Protein content of human HEK293T cells after 48 h of DMSO vehicle (rows 1–416 of 2915)

HEK293T is a human embryonic kidney-derived cell line that expresses the SV40 large T antigen and is widely used for transfection and protein production. These cells received DMSO alone for 48 h, as the vehicle control in a study of Val-boroPro. Val-boroPro inhibits dipeptidyl peptidases such as DPP8 and DPP9, which triggers inflammasome-driven pyroptosis in some immune cells. Soluble proteins from the whole-cell lysate were measured.

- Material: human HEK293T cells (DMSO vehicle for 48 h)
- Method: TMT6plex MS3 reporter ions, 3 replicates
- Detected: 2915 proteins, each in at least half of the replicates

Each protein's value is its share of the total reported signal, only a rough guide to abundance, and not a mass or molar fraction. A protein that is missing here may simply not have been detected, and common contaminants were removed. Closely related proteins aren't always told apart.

1. H2BC13 (Histone H2B type 1-L) [0.8%]
2. H4C1 (Histone H4) [0.73%]
3. HSPD1 (60 kDa heat shock protein, mitochondrial) [0.69%]
4. ACTG1 (Actin, cytoplasmic 2) [0.68%]
5. HSP90AA1 (Heat shock protein HSP 90-alpha) [0.55%]
6. PRKDC (DNA-dependent protein kinase catalytic subunit) [0.53%]
7. HNRNPA2B1 (Heterogeneous nuclear ribonucleoproteins A2/B1) [0.5%]
8. HNRNPU (Heterogeneous nuclear ribonucleoprotein U) [0.5%]
9. NCL (Nucleolin) [0.47%]
10. ENO1 (Alpha-enolase) [0.47%]
11. NPM1 (Nucleophosmin isoform 2) [0.45%]
12. EEF2 (Elongation factor 2) [0.45%]
13. PARP1 (Poly [ADP-ribose] polymerase 1) [0.41%]
14. Q53GE9 (Elongation factor 1-alpha) [0.4%]
15. HSPA1B (Heat shock 70 kDa protein 1B) [0.39%]
16. HSPA9 (Stress-70 protein, mitochondrial) [0.39%]
17. FASN (Fatty acid synthase) [0.38%]
18. DHX9 (ATP-dependent RNA helicase A) [0.37%]
19. SNRNP200 (U5 small nuclear ribonucleoprotein 200 kDa helicase) [0.36%]
20. LRPPRC (Leucine-rich PPR-motif containing) [0.35%]
21. TUBB (Tubulin beta chain) [0.35%]
22. CLTC (Clathrin heavy chain) [0.34%]
23. PRPF8 (Pre-mRNA-processing-splicing factor 8) [0.33%]
24. HEL-S-123m (ATP synthase subunit alpha) [0.33%]
25. GAPDH (Glyceraldehyde-3-phosphate dehydrogenase) [0.32%]
26. H3C15 (Histone H3.2) [0.32%]
27. HNRNPK (Heterogeneous nuclear ribonucleoprotein K) [0.3%]
28. HNRNPL (Heterogeneous nuclear ribonucleoprotein L) [0.3%]
29. TUBA1C (Tubulin alpha chain) [0.3%]
30. HNRNPM (Heterogeneous nuclear ribonucleoprotein M) [0.29%]
31. HNRNPC (Heterogeneous nuclear ribonucleoproteins C1/C2) [0.28%]
32. ILF3 (Interleukin enhancer-binding factor 3) [0.27%]
33. HEL-S-30 (Pyruvate kinase) [0.27%]
34. FLNA (Filamin-A) [0.27%]
35. HNRNPR (Heterogeneous nuclear ribonucleoprotein R) [0.27%]
36. DDX21 (Nucleolar RNA helicase 2) [0.26%]
37. MATR3 (Matrin-3) [0.26%]
38. SPTAN1 (Spectrin alpha chain, non-erythrocytic 1) [0.26%]
39. YWHAE (14-3-3 protein epsilon) [0.26%]
40. TOP2A (DNA topoisomerase 2-alpha) [0.26%]
41. LMNB1 (Lamin-B1) [0.26%]
42. MDH2 (Malate dehydrogenase) [0.25%]
43. HSPE1 (10 kDa heat shock protein, mitochondrial) [0.24%]
44. TCOF1 (Treacle protein) [0.24%]
45. NUMA1 (Nuclear mitotic apparatus protein 1) [0.24%]
46. DYNC1H1 (Cytoplasmic dynein 1 heavy chain 1) [0.24%]
47. H1-3 (Histone H1.3) [0.23%]
48. STIP1 (Stress-induced-phosphoprotein 1) [0.23%]
49. PGK1 (Phosphoglycerate kinase 1) [0.23%]
50. P4HB (Protein disulfide-isomerase) [0.23%]
51. RBMX (RNA-binding motif protein, X chromosome) [0.22%]
52. PDIA4 (Protein disulfide-isomerase A4) [0.22%]
53. DDX17 (Probable ATP-dependent RNA helicase DDX17) [0.22%]
54. SLC25A5 (SLC25A5 protein) [0.22%]
55. HSP90AB1 (Heat shock protein HSP 90-beta) [0.21%]
56. HSP90B1 (Endoplasmin) [0.21%]
57. XRCC5 (X-ray repair cross-complementing protein 5) [0.21%]
58. TPR (Nucleoprotein TPR) [0.21%]
59. H2AX (Histone H2AX) [0.21%]
60. XRCC6 (X-ray repair complementing defective repair in Chinese hamster cells 6 (Ku autoantigen, 70kDa), isoform CRA_a) [0.21%]
61. CCT8 (T-complex protein 1 subunit theta) [0.21%]
62. ATP1A1 (Sodium/potassium-transporting ATPase subunit alpha-1) [0.21%]
63. NME1-NME2 (Nucleoside diphosphate kinase) [0.21%]
64. LDHB (L-lactate dehydrogenase) [0.21%]
65. KHSRP (Far upstream element-binding protein 2) [0.2%]
66. NOLC1 (Nucleolar and coiled-body phosphoprotein 1) [0.2%]
67. HEL-S-271 (ATP synthase subunit beta) [0.2%]
68. SFPQ (Splicing factor, proline- and glutamine-rich) [0.2%]
69. CCT2 (T-complex protein 1 subunit beta) [0.2%]
70. TCP1 (T-complex protein 1 subunit alpha) [0.2%]
71. DHX15 (ATP-dependent RNA helicase DHX15) [0.2%]
72. VCP (Transitional endoplasmic reticulum ATPase) [0.2%]
73. MTHFD1 (C-1-tetrahydrofolate synthase, cytoplasmic) [0.2%]
74. SPTBN1 (Spectrin beta chain) [0.19%]
75. UBE1 (Testicular secretory protein Li 63) [0.19%]
76. DDX5 (Probable ATP-dependent RNA helicase DDX5) [0.19%]
77. MYBBP1A (Myb-binding protein 1A) [0.19%]
78. MYH9 (Myosin-9) [0.19%]
79. A8K6V3 (cDNA FLJ78677, highly similar to Homo sapiens splicing factor 3b, subunit 3, 130kDa (SF3B3), mRNA) [0.19%]
80. EIF4A1 (Eukaryotic initiation factor 4A-I) [0.19%]
81. SF3B1 (Splicing factor 3B subunit 1) [0.19%]
82. ALDOA (Fructose-bisphosphate aldolase A) [0.19%]
83. RPN1 (Dolichyl-diphosphooligosaccharide--protein glycosyltransferase subunit 1) [0.19%]
84. B4DJ30 (cDNA FLJ61290, highly similar to Neutral alpha-glucosidase AB) [0.19%]
85. MKI67 (Proliferation marker protein Ki-67) [0.19%]
86. PDIA3 (Protein disulfide-isomerase A3) [0.18%]
87. HSPA4 (Heat shock 70 kDa protein 4) [0.18%]
88. GTF2I (General transcription factor IIi isoform A) [0.18%]
89. TUFM (Elongation factor Tu, mitochondrial) [0.18%]
90. CSE1L (Exportin-2) [0.18%]
91. PPIB (Peptidyl-prolyl cis-trans isomerase B) [0.18%]
92. HEL-S-99n (Calreticulin, isoform CRA_b) [0.17%]
93. UBA52 (Ubiquitin-60S ribosomal protein L40) [0.17%]
94. PRDX1 (Peroxiredoxin-1) [0.17%]
95. DDX39B (Spliceosome RNA helicase DDX39B) [0.17%]
96. B2RBR9 (cDNA, FLJ95650, highly similar to Homo sapiens karyopherin (importin) beta 1 (KPNB1), mRNA) [0.17%]
97. PLS3 (Plastin-3) [0.17%]
98. LMNA (Prelamin-A/C) [0.17%]
99. RANBP2 (E3 SUMO-protein ligase RanBP2) [0.17%]
100. PDCD11 (Protein RRP5 homolog) [0.17%]
101. EPRS1 (Bifunctional glutamate/proline--tRNA ligase) [0.17%]
102. ACTN4 (Alpha-actinin-4) [0.17%]
103. PSIP1 (PC4 and SFRS1-interacting protein) [0.17%]
104. HNRNPH1 (Heterogeneous nuclear ribonucleoprotein H) [0.16%]
105. LDHA (L-lactate dehydrogenase A chain) [0.16%]
106. PCNA (Proliferating cell nuclear antigen) [0.16%]
107. DDX18 (RNA helicase) [0.16%]
108. HNRPA1 (Heterogeneous nuclear ribonucleoprotein A1, isoform CRA_b) [0.16%]
109. PRDX3 (Thioredoxin-dependent peroxide reductase, mitochondrial) [0.16%]
110. HNRPDL (Heterogeneous nuclear ribonucleoprotein D-like, isoform CRA_a) [0.16%]
111. NAT10 (RNA cytidine acetyltransferase) [0.15%]
112. LMNB2 (Lamin-B2) [0.15%]
113. SSB (Autoantigen La) [0.15%]
114. eIF3a (Eukaryotic translation initiation factor 3 subunit A) [0.15%]
115. RPS3 (Small ribosomal subunit protein uS3) [0.15%]
116. RPS4X (Small ribosomal subunit protein eS4, X isoform) [0.15%]
117. EEF1G (Elongation factor 1-gamma) [0.15%]
118. PCBP2 (Poly(rC)-binding protein 2) [0.15%]
119. XPO1 (Exportin-1) [0.15%]
120. NONO (Non-POU domain containing octamer-binding isoform 1) [0.15%]
121. TPI1 (Triosephosphate isomerase) [0.15%]
122. SHMT2 (Serine hydroxymethyltransferase, mitochondrial) [0.15%]
123. VDAC1 (Non-selective voltage-gated ion channel VDAC1) [0.15%]
124. A0A140VJY2 (Testicular tissue protein Li 209) [0.15%]
125. RSL1D1 (Ribosomal L1 domain-containing protein 1) [0.15%]
126. EFTUD2 (116 kDa U5 small nuclear ribonucleoprotein component) [0.15%]
127. CCT4 (T-complex protein 1 subunit delta) [0.15%]
128. PHGDH (D-3-phosphoglycerate dehydrogenase) [0.14%]
129. B2R9K8 (cDNA, FLJ94440, highly similar to Homo sapiens chaperonin containing TCP1, subunit 6A (zeta 1)(CCT6A), mRNA) [0.14%]
130. EIF4G1 (Eukaryotic translation initiation factor 4 gamma 1) [0.14%]
131. SNRPD2 (Small nuclear ribonucleoprotein Sm D2) [0.14%]
132. A8K486 (Peptidyl-prolyl cis-trans isomerase) [0.14%]
133. CKAP4 (Cytoskeleton-associated protein 4, isoform CRA_c) [0.14%]
134. CS (Citrate synthase, mitochondrial) [0.14%]
135. RPL7A (Large ribosomal subunit protein eL8) [0.14%]
136. HEATR1 (HEAT repeat containing 1) [0.14%]
137. TKT (Transketolase) [0.14%]
138. MCM3 (DNA replication licensing factor MCM3) [0.14%]
139. PFN1 (Profilin-1) [0.14%]
140. TOP2B (DNA topoisomerase 2-beta) [0.14%]
141. TOP1 (DNA topoisomerase 1) [0.14%]
142. E9KL35 (Epididymis tissue sperm binding protein Li 3a) [0.14%]
143. RPS3A (Small ribosomal subunit protein eS1) [0.14%]
144. Q9HBB3 (60S ribosomal protein L6) [0.14%]
145. SMARCA5 (SWI/SNF-related matrix-associated actin-dependent regulator of chromatin subfamily A member 5) [0.13%]
146. RPS2 (Small ribosomal subunit protein uS5) [0.13%]
147. RAN (GTP-binding nuclear protein Ran) [0.13%]
148. HEL-S-29 (Creatine kinase brain isoform 1) [0.13%]
149. MACROH2A1 (Core histone macro-H2A.1) [0.13%]
150. KTN1 (Kinectin) [0.13%]
151. PTBP1 (Polypyrimidine tract-binding protein 1) [0.13%]
152. SUPT16H (FACT complex subunit SPT16) [0.13%]
153. MYH10 (Myosin-10) [0.13%]
154. B4DLV7 (Rab GDP dissociation inhibitor) [0.13%]
155. E9KL44 (Epididymis tissue sperm binding protein Li 14m) [0.13%]
156. SRSF1 (Serine/arginine-rich-splicing factor 1) [0.13%]
157. AIFM1 (Apoptosis-inducing factor 1, mitochondrial) [0.13%]
158. Q59H77 (T-complex protein 1 subunit gamma) [0.13%]
159. PHB2 (Prohibitin-2) [0.13%]
160. DDB1 (DNA damage-binding protein 1) [0.13%]
161. BCLAF1 (Bcl-2-associated transcription factor 1) [0.13%]
162. NOP56 (Nucleolar protein 56) [0.13%]
163. RPL3 (Large ribosomal subunit protein uL3) [0.13%]
164. ATP2A2 (ATPase Ca++ transporting cardiac muscle slow twitch 2 isoform 1) [0.12%]
165. A8K8U1 (cDNA FLJ77762, highly similar to Homo sapiens cullin-associated and neddylation-dissociated 1 (CAND1), mRNA) [0.12%]
166. SYNCRIP (Heterogeneous nuclear ribonucleoprotein Q) [0.12%]
167. BCAP31 (B-cell receptor-associated protein 31) [0.12%]
168. TARS1 (Threonine--tRNA ligase 1, cytoplasmic) [0.12%]
169. F4ZW62 (Interleukin enhancer-binding factor 2) [0.12%]
170. RPL17 (Large ribosomal subunit protein uL22) [0.12%]
171. FKBP4 (Peptidyl-prolyl cis-trans isomerase FKBP4) [0.12%]
172. IMMT (MICOS complex subunit MIC60) [0.12%]
173. EIF5A (Eukaryotic translation initiation factor 5A-1) [0.12%]
174. SMC3 (Structural maintenance of chromosomes protein) [0.12%]
175. MCM6 (DNA replication licensing factor MCM6) [0.12%]
176. RARS1 (Arginine--tRNA ligase, cytoplasmic) [0.12%]
177. EPB41L2 (Band 4.1-like protein 2) [0.12%]
178. SMC1A (Structural maintenance of chromosomes protein 1A) [0.12%]
179. IGF2BP1 (Insulin-like growth factor 2 mRNA-binding protein 1) [0.12%]
180. LRRC59 (Leucine-rich repeat-containing protein 59) [0.12%]
181. ALDH18A1 (Delta-1-pyrroline-5-carboxylate synthase) [0.12%]
182. SF3B2 (Splicing factor 3B subunit 2) [0.12%]
183. GOT2 (Aspartate aminotransferase) [0.12%]
184. YWHAZ (14-3-3 protein zeta/delta) [0.12%]
185. VDAC2 (Voltage-dependent anion channel 2, isoform CRA_a) [0.12%]
186. ANXA6 (Annexin) [0.12%]
187. HDLBP (High density lipoprotein binding protein (Vigilin), isoform CRA_a) [0.12%]
188. NOP58 (Nucleolar protein 58) [0.12%]
189. ACIN1 (Apoptotic chromatin condensation inducer in the nucleus) [0.11%]
190. DDX1 (ATP-dependent RNA helicase DDX1) [0.11%]
191. RPLP0 (60S acidic ribosomal protein P0) [0.11%]
192. SF3A1 (Splicing factor 3A subunit 1) [0.11%]
193. SLC25A3 (Solute carrier family 25 member 3) [0.11%]
194. CHD4 (Chromodomain-helicase-DNA-binding protein 4) [0.11%]
195. RPL5 (Ribosomal protein L5) [0.11%]
196. IARS1 (Isoleucine--tRNA ligase, cytoplasmic) [0.11%]
197. HNRNPAB (Heterogeneous nuclear ribonucleoprotein A/B) [0.11%]
198. PPP2R1A (Serine/threonine-protein phosphatase 2A 65 kDa regulatory subunit A alpha isoform) [0.11%]
199. RPS9 (Small ribosomal subunit protein uS4) [0.11%]
200. SAFB (Scaffold attachment factor B1) [0.11%]
201. Q8WVX7 (Ribosomal protein S19) [0.11%]
202. DLD (Dihydrolipoyl dehydrogenase) [0.11%]
203. HSPH1 (Heat shock 105kDa/110kDa protein 1, isoform CRA_c) [0.11%]
204. PGAM1 (Phosphoglycerate mutase) [0.11%]
205. ETFB (Electron transfer flavoprotein subunit beta) [0.11%]
206. RPL10A (Large ribosomal subunit protein uL1) [0.11%]
207. PA2G4 (Proliferation-associated 2G4, 38kDa, isoform CRA_a) [0.11%]
208. NUP93 (Nuclear pore complex protein Nup93) [0.11%]
209. RPL7 (Ribosomal protein L7, isoform CRA_a) [0.11%]
210. FBL (rRNA 2'-O-methyltransferase fibrillarin) [0.11%]
211. SFRS3 (Splicing factor arginine/serine-rich 3) [0.11%]
212. MTREX (Exosome RNA helicase MTR4) [0.11%]
213. RAB1A (H.sapiens ras-related Hrab1A protein) [0.11%]
214. TFRC (Transferrin receptor protein 1) [0.1%]
215. CAP1 (Adenylyl cyclase-associated protein) [0.1%]
216. A0A140VK56 (Transaldolase) [0.1%]
217. RPS10 (Small ribosomal subunit protein eS10) [0.1%]
218. LYAR (Cell growth-regulating nucleolar protein) [0.1%]
219. THRAP3 (Thyroid hormone receptor-associated protein 3) [0.1%]
220. FLNB (Filamin-B) [0.1%]
221. VDAC3 (Non-selective voltage-gated ion channel VDAC3) [0.1%]
222. RUVBL2 (RuvB-like 2) [0.1%]
223. RPL13A (Large ribosomal subunit protein uL13) [0.1%]
224. HEL-S-7 (Annexin) [0.1%]
225. CANX (Calnexin) [0.1%]
226. IMPDH2 (Inosine-5'-monophosphate dehydrogenase 2) [0.1%]
227. MCM2 (DNA replication licensing factor MCM2) [0.1%]
228. RPS7 (Small ribosomal subunit protein eS7) [0.1%]
229. RPL23A (60S ribosomal protein L23a) [0.1%]
230. EZR (Ezrin) [0.1%]
231. ACO2 (Aconitate hydratase, mitochondrial) [0.1%]
232. HEL-215 (Epididymis luminal protein 215) [0.1%]
233. SERBP1 (SERPINE1 mRNA binding protein 1, isoform CRA_d) [0.099%]
234. Q59HH3 (Trifunctional purine biosynthetic protein adenosine-3) [0.099%]
235. GPI (Glucose-6-phosphate isomerase) [0.099%]
236. DEK (Protein DEK) [0.098%]
237. TLN1 (Talin-1) [0.098%]
238. TRIM28 (Transcription intermediary factor 1-beta) [0.098%]
239. MCM5 (DNA helicase) [0.098%]
240. ATP5F1C (ATP synthase F(1) complex subunit gamma, mitochondrial) [0.097%]
241. HEL-S-128m (Epididymis secretory sperm binding protein Li 128m) [0.097%]
242. GLUD1 (Epididymis tissue sperm binding protein Li 18mP) [0.097%]
243. ETFA (Electron transfer flavoprotein subunit alpha, mitochondrial) [0.097%]
244. HSD17B4 (Hydroxysteroid (17-beta) dehydrogenase 4, isoform CRA_b) [0.096%]
245. YARS (Tyrosine--tRNA ligase) [0.096%]
246. A0A140VJX1 (Testicular tissue protein Li 198) [0.096%]
247. CFL1 (Cofilin-1) [0.095%]
248. IPO5 (Importin-5) [0.095%]
249. EEF1B2 (Eukaryotic translation elongation factor 1 beta 2, isoform CRA_a) [0.095%]
250. TMPO (Lamina-associated polypeptide 2, isoform alpha) [0.095%]
251. C14orf166 (RNA transcription, translation and transport factor protein) [0.094%]
252. RPL8 (Large ribosomal subunit protein uL2) [0.094%]
253. HEL-S-97n (Epididymis secretory sperm binding protein Li 97n) [0.094%]
254. SRSF9 (Serine/arginine-rich splicing factor 9) [0.094%]
255. RPS11 (Small ribosomal subunit protein uS17) [0.094%]
256. HNRNPUL2 (Heterogeneous nuclear ribonucleoprotein U-like protein 2) [0.094%]
257. RPS16 (Small ribosomal subunit protein uS9) [0.092%]
258. E5KSX8 (Mitochondrial transcription factor A) [0.092%]
259. RANGAP1 (Ran GTPase-activating protein 1) [0.092%]
260. CTNNA1 (Catenin alpha-1) [0.092%]
261. B4DJQ5 (cDNA FLJ59211, highly similar to Glucosidase 2 subunit beta) [0.091%]
262. RBM14 (RNA-binding protein 14) [0.091%]
263. A0A140VK53 (Testicular secretory protein Li 53) [0.09%]
264. EIF2S3 (Eukaryotic translation initiation factor 2 subunit 3) [0.09%]
265. TAF15 (TATA-binding protein-associated factor 2N) [0.09%]
266. WDR3 (WD repeat domain 3, isoform CRA_b) [0.09%]
267. BAZ1B (Tyrosine-protein kinase BAZ1B) [0.089%]
268. NASP (Nuclear autoantigenic sperm protein) [0.089%]
269. DDX48 (DEAD (Asp-Glu-Ala-Asp) box polypeptide 48, isoform CRA_a) [0.089%]
270. ATAD3B (ATPase family AAA domain-containing protein 3B) [0.089%]
271. PRPF19 (Pre-mRNA-processing factor 19) [0.089%]
272. RCC2 (Regulator of chromosome condensation 2, isoform CRA_a) [0.088%]
273. B2R7P8 (cDNA, FLJ93545, highly similar to Homo sapiens 5-aminoimidazole-4-carboxamide ribonucleotide formyltransferase/IMP cyclohydrolase (ATIC), mRNA) [0.088%]
274. RPS24 (Small ribosomal subunit protein eS24) [0.088%]
275. MCM4 (DNA helicase) [0.087%]
276. RAD50 (DNA repair protein RAD50) [0.087%]
277. FUBP1 (Far upstream element-binding protein 1) [0.087%]
278. B2RCM2 (cDNA, FLJ96156, highly similar to Homo sapiens leucyl-tRNA synthetase (LARS), mRNA) [0.086%]
279. HYOU1 (Hypoxia up-regulated protein 1) [0.086%]
280. PLEC (Plectin) [0.086%]
281. RPS8 (40S ribosomal protein S8) [0.086%]
282. KHDRBS1 (KH domain-containing, RNA-binding, signal transduction-associated protein 1) [0.085%]
283. RPS13 (Small ribosomal subunit protein uS15) [0.085%]
284. B4DHQ3 (Phosphoserine aminotransferase) [0.085%]
285. AARS1 (Alanine--tRNA ligase, cytoplasmic) [0.084%]
286. SSRP1 (FACT complex subunit SSRP1) [0.084%]
287. A8K916 (AP complex subunit beta) [0.084%]
288. PPP1CA (Serine/threonine-protein phosphatase PP1-alpha catalytic subunit) [0.083%]
289. GTPBP4 (Nucleolar GTP-binding protein 1) [0.083%]
290. MAP4 (Microtubule-associated protein) [0.083%]
291. RPL23 (Ribosomal protein L23, isoform CRA_b) [0.083%]
292. HNRNPA3 (Heterogeneous nuclear ribonucleoprotein A3) [0.083%]
293. RCC1 (Regulator of chromosome condensation 1 isoform 2) [0.083%]
294. SLC25A13 (Electrogenic aspartate/glutamate antiporter SLC25A13, mitochondrial) [0.082%]
295. GARS1 (Glycine--tRNA ligase) [0.082%]
296. SERPINH1 (Serpin H1) [0.082%]
297. PAICS (Phosphoribosylaminoimidazole carboxylase, phosphoribosylaminoimidazole succinocarboxamide synthetase, isoform CRA_c) [0.082%]
298. RPL10 (Large ribosomal subunit protein uL16) [0.082%]
299. EIF3L (Eukaryotic translation initiation factor 3 subunit L) [0.082%]
300. HEL-S-44 (Superoxide dismutase) [0.081%]
301. IQGAP1 (IQ motif containing GTPase activating protein 1) [0.081%]
302. COPB1 (Coatomer subunit beta) [0.081%]
303. A0A140VJW5 (Testicular tissue protein Li 192) [0.081%]
304. PES1 (Pescadillo homolog) [0.081%]
305. DDX39A (ATP-dependent RNA helicase DDX39A) [0.081%]
306. NUP205 (Nuclear pore complex protein Nup205) [0.08%]
307. HNRPH3 (Heterogeneous nuclear ribonucleoprotein H3 (2H9), isoform CRA_a) [0.08%]
308. AHCY (Adenosylhomocysteinase) [0.08%]
309. MDN1 (Midasin) [0.08%]
310. RPS6 (40S ribosomal protein S6) [0.079%]
311. HADHB (Trifunctional enzyme subunit beta, mitochondrial) [0.079%]
312. B3KMC9 (cDNA FLJ10711 fis, clone NT2RP3000917, highly similar to 5'-3' exoribonuclease 2 (EC 3.1.11.-)) [0.079%]
313. FH (Fumarate hydratase, mitochondrial) [0.079%]
314. RPL34 (Large ribosomal subunit protein eL34) [0.078%]
315. PSMD3 (26S proteasome non-ATPase regulatory subunit 3) [0.078%]
316. ANXA2 (Annexin A2) [0.078%]
317. HNRNPA0 (Heterogeneous nuclear ribonucleoprotein A0) [0.078%]
318. H1-10 (Histone H1.10) [0.078%]
319. OAT (Ornithine aminotransferase, mitochondrial) [0.078%]
320. STMN1 (Stathmin) [0.078%]
321. RTCB (RNA-splicing ligase RtcB homolog) [0.077%]
322. B2R4C0 (60S ribosomal protein L18a) [0.077%]
323. C1QBP (Complement component 1 Q subcomponent-binding protein, mitochondrial) [0.077%]
324. API5 (Apoptosis inhibitor 5) [0.077%]
325. PARK7 (Parkinson disease protein 7) [0.076%]
326. EIF3CL (Eukaryotic translation initiation factor 3 subunit C-like protein) [0.076%]
327. PPA1 (Inorganic pyrophosphatase) [0.076%]
328. A8K962 (cDNA FLJ77827, highly similar to Human upstream binding factor (hUBF)) [0.076%]
329. RUVBL1 (RuvB-like helicase) [0.076%]
330. U2AF2 (Splicing factor U2AF 65 kDa subunit) [0.076%]
331. PDHA1 (Pyruvate dehydrogenase E1 component subunit alpha, somatic form, mitochondrial) [0.076%]
332. FTSJ3 (pre-rRNA 2'-O-ribose RNA methyltransferase FTSJ3) [0.075%]
333. A8K984 (Structural maintenance of chromosomes protein) [0.075%]
334. ATP5PD (ATP synthase peripheral stalk subunit d, mitochondrial) [0.075%]
335. TOMM70 (Mitochondrial import receptor subunit TOM70) [0.075%]
336. PABPC4 (Polyadenylate-binding protein 4) [0.075%]
337. RIF1 (Telomere-associated protein RIF1) [0.075%]
338. RPLP2 (Large ribosomal subunit protein P2) [0.075%]
339. PNN (Pinin) [0.075%]
340. GSPT1 (Eukaryotic peptide chain release factor GTP-binding subunit ERF3A) [0.075%]
341. MAGOH (Protein mago nashi homolog) [0.074%]
342. B3KY60 (cDNA FLJ16777 fis, clone BRHIP2029567, highly similar to Cell division cycle 5-like protein) [0.074%]
343. GNL3 (Guanine nucleotide binding protein-like 3 (Nucleolar), isoform CRA_b) [0.074%]
344. PABPC1 (Polyadenylate-binding protein 1) [0.074%]
345. CUL4B (Cullin-4B) [0.074%]
346. hCG_31253 (HCG31253, isoform CRA_a) [0.074%]
347. RPS17 (Small ribosomal subunit protein eS17) [0.073%]
348. RBM28 (RNA-binding protein 28) [0.073%]
349. HEL114 (Epididymis luminal protein 114) [0.073%]
350. B4DMN1 (cDNA FLJ61136, highly similar to Ras-related protein Rab-11A) [0.073%]
351. HNRNPD (Heterogeneous nuclear ribonucleoprotein D0) [0.073%]
352. COPB2 (Coatomer subunit beta') [0.072%]
353. PRPF40A (Pre-mRNA-processing factor 40 homolog A) [0.072%]
354. RBM4 (RNA-binding protein 4) [0.072%]
355. ECHS1 (Enoyl-CoA hydratase, mitochondrial) [0.072%]
356. FARSB (FARSB protein) [0.072%]
357. COX4I1 (Cytochrome c oxidase subunit 4 isoform 1, mitochondrial) [0.071%]
358. ZNF326 (DBIRD complex subunit ZNF326) [0.071%]
359. RPS5 (Ribosomal protein S5, isoform CRA_a) [0.071%]
360. LBR (Lamin B receptor, isoform CRA_a) [0.071%]
361. PSMA3 (Proteasome subunit alpha type-3) [0.071%]
362. AMOT (Angiomotin) [0.071%]
363. AKR1B1 (Aldo-keto reductase family 1 member B1) [0.071%]
364. PYGL (Glycogen phosphorylase, liver form) [0.071%]
365. SFRS4 (Splicing factor, arginine/serine-rich 4, isoform CRA_b) [0.07%]
366. GFM1 (Elongation factor G, mitochondrial) [0.07%]
367. CBX3 (Chromobox protein homolog 3) [0.07%]
368. PSMA6 (Proteasome subunit alpha type) [0.069%]
369. RRBP1 (Ribosome-binding protein 1) [0.069%]
370. MCM7 (DNA helicase) [0.069%]
371. B3KMR5 (cDNA FLJ12434 fis, clone NT2RM1000037, highly similar to Homo sapiens KIAA0690 protein) [0.069%]
372. NOP2 (28S rRNA (cytosine(4447)-C(5))-methyltransferase) [0.069%]
373. A0A1U9XBB2 (Mediator of DNA damage checkpoint protein 1) [0.068%]
374. RPL31 (60S ribosomal protein L31) [0.068%]
375. RRM1 (Ribonucleoside-diphosphate reductase large subunit) [0.068%]
376. AK2 (Adenylate kinase 2, mitochondrial) [0.068%]
377. CKAP5 (Cytoskeleton-associated protein 5) [0.068%]
378. SSBP1 (Single-stranded DNA-binding protein, mitochondrial) [0.068%]
379. SFXN1 (Sideroflexin-1) [0.068%]
380. BOP1 (Ribosome biogenesis protein BOP1) [0.068%]
381. SNRPB (Small nuclear ribonucleoprotein-associated proteins B and B') [0.068%]
382. UQCRC2 (Cytochrome b-c1 complex subunit 2, mitochondrial) [0.068%]
383. SON (Protein SON) [0.068%]
384. HCFC1 (Host cell factor 1) [0.068%]
385. STAG2 (Cohesin subunit SA-2) [0.067%]
386. A0A140VK27 (Leukotriene A(4) hydrolase) [0.067%]
387. A0A140VK41 (Testicular secretory protein Li 41) [0.067%]
388. RAB7A (RAB7, member RAS oncogene family, isoform CRA_a) [0.067%]
389. RPL35A (Large ribosomal subunit protein eL33) [0.067%]
390. NKRF (NF-kappa-B-repressing factor) [0.067%]
391. HEL-S-1 (Epididymis secretory protein Li 1) [0.067%]
392. RPA1 (Replication protein A 70 kDa DNA-binding subunit) [0.066%]
393. PRIC295 (Peroxisome proliferator activated receptor interacting complex protein) [0.066%]
394. EIF3S2 (Eukaryotic translation initiation factor 3 subunit I) [0.066%]
395. MTHFD1L (MTHFD1L protein) [0.066%]
396. YWHAQ (14-3-3 protein theta) [0.066%]
397. DNAJA2 (DnaJ (Hsp40) homolog, subfamily A, member 2, isoform CRA_a) [0.066%]
398. UQCRC1 (Cytochrome b-c1 complex subunit 1, mitochondrial) [0.066%]
399. PRPF6 (Pre-mRNA-processing factor 6) [0.065%]
400. CBX5 (Chromobox protein homolog 5) [0.065%]
401. RBBP7 (Histone-binding protein RBBP7) [0.065%]
402. H2AC18 (Histone H2A type 2-A) [0.065%]
403. ERP29 (Endoplasmic reticulum resident protein 29) [0.065%]
404. TIMM44 (Mitochondrial import inner membrane translocase subunit TIM44) [0.065%]
405. EIF2S1 (Eukaryotic translation initiation factor 2 subunit 1) [0.065%]
406. PDIA6 (Protein disulfide-isomerase A6) [0.065%]
407. YWHAH (Tyrosine 3-monooxygenase/tryptophan 5-monooxygenase activation protein, eta polypeptide, isoform CRA_b) [0.065%]
408. RAD23B (UV excision repair protein RAD23 homolog B) [0.065%]
409. SMU1 (WD40 repeat-containing protein SMU1) [0.065%]
410. PDCD6IP (Programmed cell death 6-interacting protein) [0.065%]
411. KARS1 (Lysine--tRNA ligase) [0.065%]
412. LETM1 (Mitochondrial proton/calcium exchanger protein) [0.065%]
413. GRPEL1 (GrpE protein homolog 1, mitochondrial) [0.065%]
414. NUDC (Nuclear migration protein nudC) [0.065%]
415. THOC2 (THO complex subunit 2) [0.064%]
416. ACADM (Acyl-Coenzyme A dehydrogenase, C-4 to C-12 straight chain, isoform CRA_a) [0.064%]

Histones, chaperones such as HSPD1 and HSP90AA1, hnRNPs, nucleolar proteins and cytoskeletal proteins lead the list, as expected for a fast-growing cultured line. The DNA repair kinase PRKDC and the proliferation marker TOP2A also rank high. Several entries carry uninformative 'epididymis' names that come from redundant database records for common proteins such as pyruvate kinase and ATP synthase. Values are each protein's share of the total reporter-ion intensity, not absolute amounts.